Enpp5 (Ectonucleotide pyrophosphatase/phosphodiesterase family member 5), Mus musculus

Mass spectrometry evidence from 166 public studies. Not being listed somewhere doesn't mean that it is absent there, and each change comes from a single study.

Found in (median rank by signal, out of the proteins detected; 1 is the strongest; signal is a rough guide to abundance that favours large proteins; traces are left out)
• brain interstitial fluid | rank 160 of 510 (1 study)
• cerebrospinal fluid | rank 300 of 1800 (5 studies, 140 to 610)
• podocytes | rank 800 of 7400 (1 study)
• cultured hippocampal neurons | rank 900 of 4400 (1 study)
• MIN6 cells | rank 1100 of 5600 (2 studies, 610 to 1500)
• pancreatic cancer cells | rank 1400 of 7100 (1 study)
• GT1-7 cells | rank 1100 of 3700 (1 study)
• mast cells | rank 1500 of 6600 (1 study)
• renal proximal tubule cells | rank 850 of 2000 (1 study)
• reprogrammed hepatocytes | rank 1200 of 3800 (1 study)
• urine | rank 730 of 1300 (2 studies, 390 to 1100)
• astrocytes | rank 1700 of 6800 (2 studies, 1000 to 2300)
• pancreatic islets | rank 2000 of 7200 (4 studies, 1100 to 2600)
• cortex | rank 2100 of 6700 (1 study)
• full-grown oocytes | rank 1500 of 3400 (1 study)
• blood plasma | rank 1200 of 1900 (2 studies, 930 to 1400)
• sperm | rank 1800 of 4200 (3 studies, 1100 to 2800)
• gonadal adipose tissue | rank 2300 of 6400 (1 study)
• mixed forebrain culture | rank 1700 of 3300 (1 study)
• spinal cord stem cell cultures | rank 2700 of 7700 (1 study)
• MII oocytes | rank 2300 of 5200 (2 studies, 2100 to 2500)
• intestinal epithelial cells | rank 2700 of 7300 (1 study)
• calvarial osteoblasts | rank 2300 of 4800 (1 study)
• brain endothelial cells | rank 2500 of 5800 (2 studies, 2400 to 2600)
• cortical cultures (Mus musculus with Human alphaherpesvirus 1) | rank 2100 of 4100 (1 study)
• oocytes | rank 2000 of 3600 (3 studies, 920 to 2200)
• mIMCD3 cells | rank 2500 of 5400 (1 study)
• hippocampal CA pyramidal cell layer | rank 2100 of 3800 (1 study)
• cortico-hippocampal neurons | rank 2200 of 3800 (1 study)
• cortical cultures | rank 2300 of 4200 (1 study)
• kidney | rank 3100 of 6700 (10 studies, middle half 2700 to 4200)
• late 1-cell embryo | rank 2800 of 5200 (2 studies, 2700 to 2800)
• nucleus pulposus | rank 2500 of 4300 (1 study)
• C2C12 cells | rank 3300 of 7200 (1 study)
• iKras PDAC cells | rank 2800 of 5100 (1 study)
• embryonic fibroblasts | rank 2900 of 5400 (6 studies, 2400 to 5600)
• late 2-cell embryo | rank 2900 of 5200 (2 studies, 2800 to 2900)
• epididymal white adipose tissue | rank 3000 of 5900 (2 studies, 2500 to 3600)
• B16 cells | rank 3000 of 5600 (1 study)
• pericytes | rank 2900 of 5000 (1 study)
• brain | rank 3300 of 6600 (19 studies, middle half 2600 to 4100)
• lung | rank 3600 of 7700 (2 studies, 3400 to 3800)
• primary neurons | rank 4000 of 9200 (1 study)
• nucleus accumbens | rank 3000 of 5400 (1 study)
• large intestine | rank 3600 of 7300 (1 study)
• retina | rank 3500 of 6700 (4 studies, 2900 to 3900)
• hippocampus | rank 3300 of 6000 (13 studies, middle half 2700 to 3900)
• midbrain | rank 3100 of 5100 (1 study)
• intestine | rank 3900 of 7800 (2 studies, 2800 to 5000)
• hypothalamus | rank 3600 of 6600 (2 studies, 3200 to 4000)
• cerebral cortex | rank 3700 of 6800 (7 studies, 1900 to 5100)
• microglia | rank 3600 of 6100 (4 studies, 1800 to 3900)
• CD8+ T cells | rank 4100 of 7700 (1 study)
• jejunum | rank 4100 of 7600 (2 studies, 2700 to 5500)
• testis | rank 4000 of 7200 (1 study)
• cortical neurons | rank 4000 of 7300 (2 studies, 2800 to 5300)
• pancreas | rank 4100 of 7400 (2 studies, 4000 to 4100)
• visceral adipose tissue | rank 3800 of 6300 (2 studies, 1900 to 5600)
• LM3 cells | rank 3600 of 5800 (1 study)
• bone marrow | rank 3800 of 6200 (1 study)
• stomach | rank 4100 of 7100 (1 study)
• colon epithelial cells | rank 3900 of 6200 (2 studies, 2900 to 4900)
• thalamus | rank 4700 of 8800 (1 study)
• subcutaneous white adipose tissue | rank 3900 of 6100 (3 studies, 2700 to 4600)
• pancreatic epithelial cells | rank 3700 of 5400 (1 study)
• spleen | rank 4700 of 8600 (2 studies, 4000 to 5400)
• dorsal root ganglion | rank 4800 of 8800 (2 studies, 4700 to 4900)
• striatum | rank 4200 of 6500 (5 studies, 2400 to 5200)
• lung fibroblasts | rank 4400 of 7100 (1 study)
• prefrontal cortex | rank 4200 of 6200 (1 study)
• cerebellum | rank 4200 of 6000 (5 studies, 2100 to 4400)
• liver | rank 4600 of 7200 (9 studies, middle half 3700 to 5100)
• glomeruli | rank 5300 of 9700 (1 study)
• kidney tubules | rank 4400 of 6600 (1 study)
• kidney glomerulus | rank 5200 of 8800 (1 study)
• gonadal white adipocytes | rank 5000 of 7600 (1 study)
• forebrain | rank 5000 of 7600 (1 study)
• thymus | rank 5200 of 8000 (1 study)
• subcutaneous adipose tissue | rank 5600 of 8700 (1 study)
• thoracic aorta | rank 5400 of 7900 (1 study)
• colon | rank 6000 of 9400 (2 studies, 5900 to 6100)
• ovary | rank 5500 of 7900 (1 study)

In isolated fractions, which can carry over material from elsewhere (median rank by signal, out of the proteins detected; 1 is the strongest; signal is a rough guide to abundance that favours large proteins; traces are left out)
• GT1-7 cells, light organelle pellet | rank 1000 of 3500 (1 study)

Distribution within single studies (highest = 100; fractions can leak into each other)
• MII oocytes 100, late 1-cell embryo 88, late 2-cell embryo 75, 4-cell embryo 68, down to blastocyst 10
• gonadal adipose tissue 100, brain 88, subcutaneous white adipose tissue 75, kidney 68, down to spleen 26
• fractions of 4T1 cells: motile vesicles 100, 2800 g pellet 76, blebbisomes 44, small extracellular vesicles 33, down to large extracellular vesicles 33

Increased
• trametinib plus nintedanib (3 days) vs untreated [secreted proteins in concentrated culture supernatant of mouse 9091 pancreatic cancer cells]: 3.1x (n=3)
• trametinib plus nintedanib (7 days) vs untreated [secreted proteins in concentrated culture supernatant of mouse 9091 pancreatic cancer cells]: 5.7x (n=3)
• Compound 27 Elovl1 inhibitor (5 days) vs vehicle [cytoplasmic fraction of bone marrow cells from INR leukemic mice co-cultured with bone marrow endothelial cells]: 3.3x (n=3)
• Compound 27 Elovl1 inhibitor (7 days) vs vehicle [membrane fraction of bone marrow cells from INR leukemic mice co-cultured with bone marrow endothelial cells]: 1.7x (n=3)
• 4 weeks vs 1 week of age [brain of C57BL/6J mice]: 1.8x (n=9)
• Zbed6 knockout vs wild type [C2C12 mouse myoblast cells]: 1.9x
• T-cadherin siRNA vs control siRNA [C2C12 mouse myotubes]: 1.6x (n=4)
• lysolecithin lesion at 7 dpi vs no injection [corpus callosum of mice]: 1.7x (n=4)
• Beng50 vs untreated, wild-type cells [cultured mouse cells with wild-type ZNG1]: quantified only in WT Beng50 (n=4)
• ZNG1 mutant vs wild type, both with Beng50 [cultured mouse cells with mutant ZNG1 vs cultured mouse cells with wild-type ZNG1]: 1.5x (n=4)
• Lonp1 siRNA knockdown vs non-targeting siRNA, both in Clpp knockout cells [immortalized mouse embryonic fibroblasts]: quantified only in CLPP KO + LONP1 KD (n=3)
• IL-4 vs untreated [cultured primary mouse mast cells]: 1.9x (n=4)
• IgE and IL-4 vs untreated [cultured primary mouse mast cells]: 2.1x (n=4)
• tirapazamine-resistant subline (kept in 5 µM tirapazamine) vs parental line [mouse MH22a hepatoma cells]: 1.5x (n=3)
• beta-cell Vps41 knockout vs floxed control [pancreatic islets of female mice]: 5.1x (n=3)
• hypoxia vs normoxia, wild type [murine T cells]: 3.3x (n=4)

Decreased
• obese vs lean mice, ultracentrifugation-isolated AdEVs [adipocyte-derived extracellular vesicles from epididymal white adipose tissue of male C57BL/6J mice, isolated by ultracentrifugation]: 1.9x (n=4)
• blastocyst vs full-grown oocyte [blastocysts from C57BL/6J female x PWK/PhJ male mice, cultured in vitro from 8-cell embryos vs full-grown oocytes of C57BL/6J female mice]: quantified only in Full-grown oocyte (n=2)
• day 3 vs day 0 of reprogramming, CYLD-deficient [mouse embryonic fibroblasts and early iPSC colonies during reprogramming with Yamanaka factors]: 2x (n=3)
• Clpp knockout vs control, both with non-targeting siRNA [immortalized mouse embryonic fibroblasts]: quantified only in control (n=3)
• medium from Atg7 knockout adipocytes vs medium from wild type adipocytes, both on high-fat diet [medium conditioned for 24 h by gonadal white adipose tissue adipocytes from high-fat-diet-fed mice]: 3.4x (n=4)
• Kras G12D induction (doxycycline 24 h) vs uninduced [RNA-crosslinked protein interface fraction (OOPS) of mouse iKras pancreatic ductal adenocarcinoma cells]: 3x (n=6)
• ischemia-reperfusion injury vs sham, both on control diet [kidney of male mice]: 1.6x (n=3)
• old (24 months) vs young (3 months) [whole lung of C57BL/6 mice]: quantified only in young (n=4)
• low arginine vs normal arginine medium, both with DMSO [mouse MBEC4 brain microvascular endothelial cells]: 2.1x (n=3)
• low arginine vs normal arginine medium, both with GCN2iB [mouse MBEC4 brain microvascular endothelial cells]: 2x (n=3)
• siRNA knockdown vs negative control siRNA [cultured NG2-positive pericytes from mouse skin]: 1.8x (n=3)
• iRhom1 knockout vs wild type [secretome of primary mouse neurons in culture]: 3.9x (n=6)
• high-fat diet in low responders vs control diet [visceral white adipose tissue of adult male C57BL/6 mice]: 2.2x (n=6)

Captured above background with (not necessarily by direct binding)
• LysoTag lysosome IP vs mock IP, wild-type VPS35 [anti-HA pull-downs from immortalized mouse embryonic fibroblasts]: 32x (n=6)
• LysoTag lysosome IP vs mock IP, VPS35 D620N [anti-HA pull-downs from immortalized mouse embryonic fibroblasts]: 46x (n=6)
• LysoTag lysosome IP vs mock IP [anti-HA pull-downs from homozygous VPS35 D620N knock-in mouse embryonic fibroblasts]: 16x (n=6)
• TMEM192-3xHA Lyso-IP vs TMEM192-2xFlag control IP [lysosomal immunoprecipitates from doxycycline-inducible Cas9 mouse embryonic fibroblasts expressing TMEM192 tags]: 4.1x (n=4)
• TMEM192-3xHA anti-HA LysoIP vs untagged background, cells without human APOE [anti-HA lysosome immunoprecipitates from mouse Neuro-2a neuroblastoma cells]: 11x (n=3)
• TMEM192-3xHA anti-HA LysoIP vs untagged background, cells expressing human APOE3 [anti-HA lysosome immunoprecipitates from mouse Neuro-2a neuroblastoma cells]: 64x (n=3)
• TMEM192-3xHA anti-HA LysoIP vs untagged background, cells expressing human APOE4 [anti-HA lysosome immunoprecipitates from mouse Neuro-2a neuroblastoma cells]: 140x (n=3)

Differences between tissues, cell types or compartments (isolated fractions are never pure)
• MoVes vs small EVs [extracellular vesicles from mouse 4T1 breast cancer cells]: 3.3x higher (n=3)
• MoVes vs large EVs [extracellular vesicles from mouse 4T1 breast cancer cells]: 2.7x higher (n=3)